== Bovine lens cortex insoluble proteins: outer region 2 versus inner cortex ==

Lens cortex from cattle was sampled by laser capture microdissection, with zone boundaries set using a dye penetration experiment that marks an extracellular diffusion barrier between fiber cells. The insoluble fractions of the second outer zone and the inner cortex are compared here. As fibers move inward they break down their nuclei, mitochondria and endoplasmic reticulum, forming an organelle-free zone.

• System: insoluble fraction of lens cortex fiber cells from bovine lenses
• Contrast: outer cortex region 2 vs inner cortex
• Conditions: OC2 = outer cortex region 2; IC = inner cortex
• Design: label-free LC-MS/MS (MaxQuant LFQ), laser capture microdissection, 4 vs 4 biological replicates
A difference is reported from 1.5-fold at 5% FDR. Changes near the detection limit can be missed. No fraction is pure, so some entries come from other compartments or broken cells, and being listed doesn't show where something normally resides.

Of 770 proteins tested, 157 were higher and 128 lower in “OC2” than in “IC”.

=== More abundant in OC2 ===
• VDAC1, Non-selective voltage-gated ion channel VDAC1 | 600x, 2/2 agree
• CANX, Calnexin | 400x, 4/4 agree
• VDAC2, Non-selective voltage-gated ion channel VDAC2 | 350x, 3/3 agree
• VDAC3, Non-selective voltage-gated ion channel VDAC3 | 150x, 2/2 agree
• ANXA9, Annexin A9 | 92x, 2/2 agree
• BCAP31, B-cell receptor-associated protein | 84x, 2/2 agree
• MYO1B, MYO1B protein | 73x, 4/4 agree
• ITGA6, Integrin subunit alpha 6 | 73x, 4/4 agree
• MDH2, Malate dehydrogenase, mitochondrial | 68x, 2/2 agree
• RPS10, Small ribosomal subunit protein eS10 | 41x, 4/4 agree
• SLC25A6/SLC25A5, ADP/ATP translocase 3 | 35x, 2/2 agree
• UBR4, Ubiquitin protein ligase E3 component n-recognin 4 | 29x, 2/2 agree
• RPS20, Small ribosomal subunit protein uS10 | 24x, 4/4 agree
• TDRD7, Tudor domain-containing protein 7 | 22x, 4/4 agree
• ALDH3A2, Aldehyde dehydrogenase 3 family member A2 | 22x, 3/3 agree
• AHNAK, AHNAK nucleoprotein | 20x, 4/4 agree
• LRRC40, Leucine rich repeat containing 40 | 19x, 4/4 agree
• RPS19, Small ribosomal subunit protein eS19 | 18x, 2/2 agree
• SPART, Spartin | 17x, 2/2 agree
• DDX3X, RNA helicase | 17x, 4/4 agree
• DST, Uncharacterized protein | 15x, 4/4 agree
• BCL2L13, BCL2 like 13 | 12x, 3/3 agree
• TUBB4A, Tubulin beta-4A chain | 12x, 4/4 agree
• TUBA4A, Tubulin alpha-4A chain | 11x, 4/4 agree
• ARHGAP12, Rho GTPase activating protein 12 | 11x, 2/2 agree
• DNAJC7, DnaJ heat shock protein family (Hsp40) member C7 | 11x, 4/4 agree
• GNAI3, G protein subunit alpha i3 | 10x, 4/4 agree
• RPS16, Small ribosomal subunit protein uS9 | 10x, 3/3 agree
• H2AC20/H2AJ, Histone H2A type 2-C | 9.6x, 4/4 agree
• H2BC12/H2BC15, Histone H2B type 1 | 9.5x, 4/4 agree
• CLASP2, Cytoplasmic linker associated protein 2 | 9.3x, 4/4 agree
• TUBB5, Tubulin beta-5 chain | 9.1x, 4/4 agree
• COPA, Coatomer subunit alpha | 8.6x, 2/2 agree
• VAPA, Vesicle-associated membrane protein-associated protein A | 8.4x, 2/2 agree
• CPD, Carboxypeptidase D | 8x, 2/2 agree
• PHB2, Prohibitin-2 | 7.8x, 4/4 agree
• MKRN2, Probable E3 ubiquitin-protein ligase makorin-2 | 7.4x, 4/4 agree
• DNM2, Dynamin-2 | 7.4x, 4/4 agree
• CUL4A, Cullin 4A | 7.3x, 3/3 agree
• EIF3E, Eukaryotic translation initiation factor 3 subunit E | 6.9x, 4/4 agree
• RTCB, RNA-splicing ligase RtcB homolog | 6.4x, 4/4 agree
• LNPK, Endoplasmic reticulum junction formation protein lunapark | 6.2x, 2/2 agree
• TUBA1D/TUBA1C/TUBA3, Tubulin alpha-1D chain | 6.2x, 4/4 agree
• RPL13, Large ribosomal subunit protein eL13 | 6x, 2/2 agree
• ATP5MF, ATP synthase F(0) complex subunit f, mitochondrial | 5.9x, 2/2 agree
• GNG5, Guanine nucleotide-binding protein G(I)/G(S)/G(O) subunit gamma-5 | 5.8x, 4/4 agree
• EIF3D, Eukaryotic translation initiation factor 3 subunit D | 5.4x, 3/3 agree
• COPB1, Coatomer subunit beta | 5.4x, 2/2 agree
• TUBB4B, Tubulin beta-4B chain | 5x, 4/4 agree
• FIS1, Mitochondrial fission 1 protein | 5x, 3/3 agree
• ATP5F1C, ATP synthase F(1) complex subunit gamma, mitochondrial | 5x, 2/2 agree
• RPL10A, Large ribosomal subunit protein uL1 | 4.9x, 2/2 agree
• DNM3, Dynamin GTPase | 4.9x, 2/2 agree
• RCAN2, Calcipressin-2 | 4.8x, 4/4 agree
• IGSF9, Immunoglobulin superfamily member 9 | 4.8x, 2/2 agree
• EIF4G1, Eukaryotic translation initiation factor 4 gamma 1 | 4.7x, 2/2 agree
• GNG10, Guanine nucleotide-binding protein subunit gamma | 4.5x, 2/2 agree
• S100A16, Protein S100-A16 | 4.4x, 2/2 agree
• SNAP23, Synaptosomal-associated protein | 4.4x, 3/3 agree
• FARSB, Phenylalanyl-tRNA synthetase beta subunit | 4.3x, 4/4 agree
• RAP2C, Ras-related protein Rap-2c | 4.3x, 4/4 agree
• STK39, Non-specific serine/threonine protein kinase | 4.3x, 3/3 agree
• RHOG, Ras homolog family member G | 4.2x, 3/3 agree
• JAM3, Junctional adhesion molecule 3 | 4.2x, 3/3 agree
• CD151, CD151 antigen | 4.1x, 3/3 agree
• H3-3A/H3-5, Histone H3.3 | 4x, 4/4 agree
• EIF4G2, Eukaryotic translation initiation factor 4 gamma 2 | 3.9x, 4/4 agree
• A0A3Q1MDT7, Histone H4 | 3.9x, 4/4 agree
• UBE2O, Ubiquitin conjugating enzyme E2 O | 3.8x, 3/3 agree
• TUBB2A, Tubulin beta chain | 3.8x, 4/4 agree
• GCLM, Glutamate--cysteine ligase regulatory subunit | 3.7x, 4/4 agree
• PLA2G16, LRAT domain-containing protein | 3.7x, 4/4 agree
• MLEC, MLEC protein | 3.7x, 2/2 agree
• ITGB1, Integrin beta-1 | 3.6x, 4/4 agree
• APPL1, APPL1 protein | 3.5x, 4/4 agree
• CDK5, Cyclin-dependent kinase 5 | 3.5x, 2/2 agree
• GNAI2, G protein subunit alpha i2 | 3.5x, 4/4 agree
• CISD1, CDGSH iron-sulfur domain-containing protein 1 | 3.4x, 2/2 agree
• EIF3L, Eukaryotic translation initiation factor 3 subunit L | 3.3x, 4/4 agree
• IFIT5, Interferon-induced protein with tetratricopeptide repeats 5 | 3.3x, 3/3 agree
• NDUFA4, Cytochrome c oxidase subunit NDUFA4 | 3.2x, 4/4 agree
• TTC37, Tetratricopeptide repeat domain 37 | 3.2x, 4/4 agree
• S100A10, Protein S100-A10 | 3.2x, 4/4 agree
• RPL11, Large ribosomal subunit protein uL5 | 3.2x, 2/2 agree
• LSAMP, Uncharacterized protein | 3.1x, 4/4 agree
• OTUB1, Ubiquitin thioesterase | 3x, 4/4 agree
• RPL12, Large ribosomal subunit protein uL11 | 3x, 2/2 agree
• RPLP0, Large ribosomal subunit protein uL10 | 3x, 2/2 agree
• ARF2, ADP-ribosylation factor 2 | 3x, 3/3 agree
• CIRBP, Cold-inducible RNA-binding protein | 2.9x, 3/3 agree
• GNB1, Guanine nucleotide-binding protein G(I)/G(S)/G(T) subunit beta-1 | 2.8x, 4/4 agree
• MAP4, Microtubule-associated protein | 2.8x, 4/4 agree
• ATP5MG, ATP synthase F(0) complex subunit g, mitochondrial | 2.8x, 2/2 agree
• UBA52/RPS27A/UBB/…, Ubiquitin-ribosomal protein eL40 fusion protein | 2.8x, 4/4 agree
• PYGB, Glycogen phosphorylase, brain form | 2.7x, 4/4 agree
• RAB11FIP1, RAB11 family interacting protein 1 | 2.7x, 4/4 agree
• TESK2, Testis associated actin remodelling kinase 2 | 2.7x, 4/4 agree
• CORO2B, Coronin | 2.7x, 4/4 agree
• VAT1, Vesicle amine transport 1 | 2.6x, 4/4 agree
• CADM3, Cell adhesion molecule 3 | 2.6x, 2/2 agree
• ETF1, Eukaryotic peptide chain release factor subunit 1 | 2.6x, 4/4 agree
• NCAM1, Neural cell adhesion molecule 1 | 2.6x, 4/4 agree
• ANK3, Ankyrin 3 | 2.6x, 4/4 agree
• IPO7, Importin 7 | 2.6x, 4/4 agree
• CKAP5, Cytoskeleton associated protein 5 | 2.5x, 4/4 agree
• PPP1CC/PPP1CB/PPP1CA, Serine/threonine-protein phosphatase PP1-gamma catalytic subunit | 2.5x, 4/4 agree
• CD9, CD9 antigen | 2.5x, 4/4 agree
• RPS4, Small ribosomal subunit protein eS4 | 2.5x, 4/4 agree
• DNAJB6, DnaJ homolog subfamily B member 6 | 2.5x, 3/3 agree
• PRKACB, cAMP-dependent protein kinase catalytic subunit beta | 2.4x, 4/4 agree
• PRKACA, cAMP-dependent protein kinase catalytic subunit alpha | 2.3x, 4/4 agree
• RPS3, Small ribosomal subunit protein uS3 | 2.2x, 2/2 agree
• PEA15, 15 kDa phosphoprotein enriched in astrocytes | 2.2x, 4/4 agree
• PALM2, Paralemmin 2 | 2.2x, 4/4 agree
• ARF4, ADP-ribosylation factor 4 | 2.2x, 4/4 agree
• PALM, Paralemmin | 2.1x, 4/4 agree
• EIF3C, Eukaryotic translation initiation factor 3 subunit C | 2.1x, 3/3 agree
• XPO1, Exportin 1 | 2.1x, 4/4 agree
• RHOA, Transforming protein RhoA | 2.1x, 4/4 agree
• STAT1, Signal transducer and activator of transcription | 2.1x, 4/4 agree
• EIF1, Eukaryotic translation initiation factor 1 | 2x, 4/4 agree
• EDF1, Endothelial differentiation-related factor 1 | 2x, 3/3 agree
• MYH9, Myosin heavy chain 9 | 2x, 4/4 agree
• SEPTIN7, Septin-7 | 2x, 4/4 agree
• CAP2, Adenylyl cyclase-associated protein | 2x, 4/4 agree
• PSMD1, 26S proteasome non-ATPase regulatory subunit 1 | 1.9x, 4/4 agree
• PRX, Periaxin | 1.9x, 4/4 agree
• CXADR, Coxsackievirus and adenovirus receptor homolog | 1.9x, 4/4 agree
• RTCA, RNA 3'-terminal phosphate cyclase | 1.9x, 4/4 agree
• CPNE3, CPNE3 protein | 1.9x, 4/4 agree
• CRBN, Protein cereblon | 1.9x, 4/4 agree
• EIF5, Eukaryotic translation initiation factor 5 | 1.8x, 4/4 agree
• CAST, Calpain inhibitor | 1.8x, 4/4 agree
• ABLIM1, Actin binding LIM protein 1 | 1.8x, 4/4 agree
• NRAS, NRAS protein | 1.8x, 4/4 agree
• RAB2A, RAB2A, member RAS oncogene family | 1.8x, 4/4 agree
• PCBP1, Poly(rC)-binding protein 1 | 1.8x, 4/4 agree
• EHD1, EH domain-containing protein 1 | 1.8x, 4/4 agree
• PRXL2B, Prostamide/prostaglandin F synthase | 1.8x, 4/4 agree
• AP2A2, AP-2 complex subunit alpha-2 | 1.8x, 4/4 agree
• FAM114A1, Protein FAM114A2 | 1.8x, 4/4 agree
• UBA6, Ubiquitin like modifier activating enzyme 6 | 1.8x, 4/4 agree
• CDC42, Cell division control protein 42 homolog | 1.7x, 4/4 agree
• TLN1, Talin 1 | 1.7x, 4/4 agree
• GET3, ATPase GET3 | 1.7x, 4/4 agree
• EEF1A1, Elongation factor 1-alpha 1 | 1.7x, 4/4 agree
• DNM1L, Dynamin-1-like protein | 1.7x, 4/4 agree
• SDK2, Sidekick cell adhesion molecule 2 | 1.6x, 4/4 agree
• ARVCF, ARVCF delta catenin family member | 1.6x, 4/4 agree
• PSMC4, 26S proteasome regulatory subunit 6B | 1.6x, 4/4 agree
• RAB2B, RAB2B, member RAS oncogene family | 1.6x, 4/4 agree
• ATP5PB, ATP synthase peripheral stalk subunit b, mitochondrial | 1.6x, 4/4 agree
• FLNB, Filamin B | 1.6x, 4/4 agree
• CDH2, Cadherin-2 | 1.5x, 4/4 agree
• VPS35, Vacuolar protein sorting-associated protein 35 | 1.5x, 4/4 agree
• DDX1, ATP-dependent RNA helicase DDX1 | 1.5x, 4/4 agree
• HSPA8, Heat shock cognate 71 kDa protein | 1.5x, 4/4 agree

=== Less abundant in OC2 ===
• RDX, Radixin | 4.5x, 4/4 agree
• MRPL27, Large ribosomal subunit protein bL27m | 3.8x, 2/2 agree
• COX7A2, Cytochrome c oxidase subunit 7A2, mitochondrial | 3.3x, 2/2 agree
• MAT2B, Methionine adenosyltransferase 2 subunit beta | 3.2x, 4/4 agree
• DSP, Desmoplakin | 3.2x, 4/4 agree
• TPI1, Triosephosphate isomerase | 3.2x, 4/4 agree
• SMIM26, Small integral membrane protein 26 | 3.1x, 2/2 agree
• PCBD1, Pterin-4-alpha-carbinolamine dehydratase | 2.9x, 4/4 agree
• COX6A1, Cytochrome c oxidase subunit 6A1, mitochondrial | 2.9x, 2/2 agree
• GLOD4, Glyoxalase domain-containing protein 4 | 2.9x, 4/4 agree
• EZR, Ezrin | 2.8x, 4/4 agree
• NAXD, ATP-dependent (S)-NAD(P)H-hydrate dehydratase | 2.7x, 4/4 agree
• GOT1, Aspartate aminotransferase, cytoplasmic | 2.7x, 4/4 agree
• PEBP1, Phosphatidylethanolamine-binding protein 1 | 2.6x, 4/4 agree
• PGK1, Phosphoglycerate kinase 1 | 2.5x, 4/4 agree
• UBE2L3, Ubiquitin-conjugating enzyme E2 L3 | 2.5x, 4/4 agree
• GSTP1, Glutathione S-transferase P | 2.4x, 4/4 agree
• NME2, Nucleoside diphosphate kinase B | 2.4x, 4/4 agree
• SORD, Sorbitol dehydrogenase | 2.4x, 4/4 agree
• FKBP1A, Peptidyl-prolyl cis-trans isomerase FKBP1A | 2.4x, 4/4 agree
• LOC100299503, THO complex subunit 2 | 2.4x, 4/4 agree
• TBCB, Tubulin-folding cofactor B | 2.3x, 4/4 agree
• PCMT1, Protein-L-isoaspartate(D-aspartate) O-methyltransferase | 2.3x, 4/4 agree
• GLO1, Lactoylglutathione lyase | 2.3x, 4/4 agree
• ACAT2, Acetyl-CoA acetyltransferase 2 | 2.3x, 3/3 agree
• ESD, S-formylglutathione hydrolase | 2.3x, 4/4 agree
• NME1-2/NME1-1, Nucleoside diphosphate kinase A 2 | 2.3x, 4/4 agree
• UBE2N, Ubiquitin-conjugating enzyme E2 N | 2.3x, 4/4 agree
• PPIA, Peptidyl-prolyl cis-trans isomerase A | 2.2x, 4/4 agree
• HSPB1, Heat shock protein beta-1 | 2.2x, 4/4 agree
• ENO1, Alpha-enolase | 2.2x, 4/4 agree
• CRYZ, Zeta-crystallin | 2.2x, 4/4 agree
• PSMA3, Proteasome subunit alpha type-3 | 2.2x, 4/4 agree
• GMPR2, GMP reductase 2 | 2.1x, 4/4 agree
• PRDX4, Peroxiredoxin-4 | 2.1x, 4/4 agree
• ENO3, Beta-enolase | 2.1x, 3/3 agree
• PRDX1, Peroxiredoxin-1 | 2.1x, 4/4 agree
• TGM2, Protein-glutamine gamma-glutamyltransferase 2 | 2.1x, 4/4 agree
• CRYBB3, Beta-crystallin B3 | 2.1x, 4/4 agree
• IMPA1, Inositol monophosphatase 1 | 2.1x, 4/4 agree
• CA2, Carbonic anhydrase 2 | 2.1x, 4/4 agree
• ME1, Malic enzyme | 2.1x, 4/4 agree
• CRYBB2, Beta-crystallin B2 | 2.1x, 4/4 agree
• LDHB, L-lactate dehydrogenase B chain | 2.1x, 4/4 agree
• PGM3, Phosphoacetylglucosamine mutase | 2.1x, 4/4 agree
• HINT1, Adenosine 5'-monophosphoramidase HINT1 | 2.1x, 4/4 agree
• PGAM1, Phosphoglycerate mutase 1 | 2.1x, 4/4 agree
• ALDOA, Fructose-bisphosphate aldolase | 2.1x, 4/4 agree
• FABP5, Fatty acid-binding protein 5 | 2x, 4/4 agree
• JUP, Junction plakoglobin | 2x, 4/4 agree
• KBTBD11, Kelch repeat and BTB domain containing 11 | 2x, 2/2 agree
• PURA, Purine rich element binding protein A | 2x, 4/4 agree
• FAH, Fumarylacetoacetase | 2x, 4/4 agree
• SERPINB1/SERPINB8, Leukocyte elastase inhibitor | 2x, 4/4 agree
• GPI, Glucose-6-phosphate isomerase | 2x, 4/4 agree
• GSS, Glutathione synthetase | 1.9x, 4/4 agree
• GFUS, GDP-4-keto-6-deoxy-D-mannose-3,5-epimerase-4-reductase | 1.9x, 4/4 agree
• CHMP4B, CHMP4B protein | 1.9x, 4/4 agree
• ANXA3, Annexin A3 | 1.9x, 4/4 agree
• GSTM4, Glutathione transferase | 1.9x, 4/4 agree
• PSMA1, Proteasome subunit alpha type-1 | 1.9x, 4/4 agree
• SCRN1, Secernin-1 | 1.9x, 4/4 agree
• RIDA, 2-iminobutanoate/2-iminopropanoate deaminase | 1.9x, 4/4 agree
• UGP2, UTP--glucose-1-phosphate uridylyltransferase | 1.9x, 4/4 agree
• LAP3, Cytosol aminopeptidase | 1.9x, 4/4 agree
• ALDH9A1, 4-trimethylaminobutyraldehyde dehydrogenase | 1.8x, 4/4 agree
• PSMA4, Proteasome subunit alpha type-4 | 1.8x, 4/4 agree
• NDUFA13, NADH dehydrogenase [ubiquinone] 1 alpha subcomplex subunit 13 | 1.8x, 4/4 agree
• PSMA7, Proteasome subunit alpha type-7 | 1.8x, 4/4 agree
• PPID, Peptidyl-prolyl cis-trans isomerase D | 1.8x, 4/4 agree
• PRDX2, Peroxiredoxin-2 | 1.8x, 4/4 agree
• BFSP1, Filensin | 1.8x, 4/4 agree
• PSMA2, Proteasome subunit alpha type-2 | 1.8x, 4/4 agree
• PSMB5, Proteasome subunit beta type-5 | 1.8x, 4/4 agree
• OLA1, Obg-like ATPase 1 | 1.8x, 4/4 agree
• GPX1, Glutathione peroxidase 1 | 1.8x, 4/4 agree
• STIP1, Stress-induced-phosphoprotein 1 | 1.8x, 4/4 agree
• NDUFA11, NADH dehydrogenase [ubiquinone] 1 alpha subcomplex subunit 11 | 1.8x, 4/4 agree
• GSTA4, Glutathione S-transferase A4 | 1.8x, 4/4 agree
• PSMB4, Proteasome subunit beta type-4 | 1.7x, 4/4 agree
• DDAH1, N(G),N(G)-dimethylarginine dimethylaminohydrolase 1 | 1.7x, 4/4 agree
• ADH5, Alcohol dehydrogenase class-3 | 1.7x, 4/4 agree
• ARL3, ADP-ribosylation factor-like protein 3 | 1.7x, 4/4 agree
• UCHL1, Ubiquitin carboxyl-terminal hydrolase isozyme L1 | 1.7x, 4/4 agree
• PRDX6, Peroxiredoxin-6 | 1.7x, 4/4 agree
• RAN, GTP-binding nuclear protein Ran | 1.7x, 4/4 agree
• GSTM1, Glutathione S-transferase Mu 1 | 1.7x, 4/4 agree
• GPD1L, Glycerol-3-phosphate dehydrogenase | 1.7x, 4/4 agree
• GPX4, Phospholipid hydroperoxide glutathione peroxidase | 1.7x, 4/4 agree
• UBE2V2, Ubiquitin-conjugating enzyme E2 variant 2 | 1.7x, 4/4 agree
• GAPDH, Glyceraldehyde-3-phosphate dehydrogenase | 1.7x, 4/4 agree
• AKR1A1, Aldo-keto reductase family 1 member A1 | 1.7x, 4/4 agree
• PSMB6, Proteasome subunit beta type-6 | 1.7x, 4/4 agree
• CRYGS, Gamma-crystallin S | 1.7x, 4/4 agree
• PSMB1, Proteasome subunit beta type-1 | 1.7x, 4/4 agree
• TFG, TFG protein | 1.7x, 4/4 agree
• PGD, 6-phosphogluconate dehydrogenase, decarboxylating | 1.7x, 4/4 agree
• ZBTB26, Zinc finger and BTB domain containing 26 | 1.6x, 3/3 agree
• MIP, Lens fiber major intrinsic protein | 1.6x, 4/4 agree
• SNCG, Gamma-synuclein | 1.6x, 4/4 agree
• ARL2, ADP-ribosylation factor-like protein 2 | 1.6x, 4/4 agree
• PRPSAP1, Phosphoribosyl pyrophosphate synthase-associated protein 1 | 1.6x, 4/4 agree
• PYCR3, Pyrroline-5-carboxylate reductase 3 | 1.6x, 4/4 agree
• ADSL, Adenylosuccinate lyase | 1.6x, 4/4 agree
• PARK7, Parkinson disease protein 7 homolog | 1.6x, 4/4 agree
• CA3, Carbonic anhydrase 3 | 1.6x, 4/4 agree
• TKT, Transketolase | 1.6x, 4/4 agree
• XPNPEP1, Xaa-Pro aminopeptidase 1 | 1.6x, 4/4 agree
• LGALS3, Galectin | 1.6x, 4/4 agree
• PRPS1, Ribose-phosphate pyrophosphokinase 1 | 1.6x, 4/4 agree
• COTL1, Coactosin-like protein | 1.6x, 4/4 agree
• GRIFIN, Galectin | 1.6x, 4/4 agree
• TPT1, Translationally-controlled tumor protein | 1.6x, 4/4 agree
• PSMB3, Proteasome subunit beta type-3 | 1.6x, 4/4 agree
• SRI, Sorcin | 1.6x, 4/4 agree
• FN3KRP, Protein-ribulosamine 3-kinase | 1.6x, 4/4 agree
• MAPK1, Mitogen-activated protein kinase 1 | 1.6x, 4/4 agree
• UBE2V1, Ubiquitin-conjugating enzyme E2 variant 1 | 1.6x, 4/4 agree
• PSMB7, Proteasome subunit beta type-7 | 1.5x, 4/4 agree
• CNDP2, Cytosolic non-specific dipeptidase | 1.5x, 4/4 agree
• CRYAA, Alpha-crystallin A chain | 1.5x, 4/4 agree
• NPEPPS, Aminopeptidase | 1.5x, 4/4 agree
• ARPC3, Actin-related protein 2/3 complex subunit 3 | 1.5x, 4/4 agree
• YWHAZ, 14-3-3 protein zeta/delta | 1.5x, 4/4 agree
• CRYBB1, Beta-crystallin B1 | 1.5x, 4/4 agree
• PSMC6, 26S proteasome regulatory subunit 10B | 1.5x, 4/4 agree
• ST13, ST13 Hsp70 interacting protein | 1.5x, 4/4 agree
• PPP2R1A, Serine/threonine-protein phosphatase 2A 65 kDa regulatory subunit A alpha isoform | 1.5x, 4/4 agree

The outer zone has far more of the mitochondrial outer-membrane channels VDAC1, VDAC2 and VDAC3, malate dehydrogenase 2, ADP/ATP translocase, the endoplasmic reticulum proteins calnexin and BCAP31, cytosolic ribosomal proteins and histone H2A, in line with organelle loss deeper in the lens. Not every mitochondrial protein follows this pattern: the cytochrome c oxidase subunits COX7A2 and COX6A1 are higher in the inner cortex. Several cytosolic enzymes, including triosephosphate isomerase, phosphoglycerate kinase and peroxiredoxins, are modestly higher in the inner cortex.